== ECHDC2 (Enoyl-CoA hydratase domain containing 2) in Equus caballus ==

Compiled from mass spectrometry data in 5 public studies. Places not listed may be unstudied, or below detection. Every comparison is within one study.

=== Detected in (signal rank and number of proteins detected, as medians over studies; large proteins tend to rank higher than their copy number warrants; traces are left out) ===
* right ventricle  rank 360 of 4600 (1 study)
* left ventricle  rank 350 of 3600 (2 studies, 320 to 370)
* right atrium  rank 500 of 3900 (2 studies, 460 to 530)
* left atrium  rank 520 of 3100 (3 studies, 400 to 750)
* superficial digital flexor tendon  rank 1400 of 4600 (1 study)
* articular cartilage  rank 1400 of 3000 (1 study)
* common digital extensor tendon  rank 1700 of 3800 (1 study)
* deep digital flexor tendon  rank 1700 of 3900 (1 study)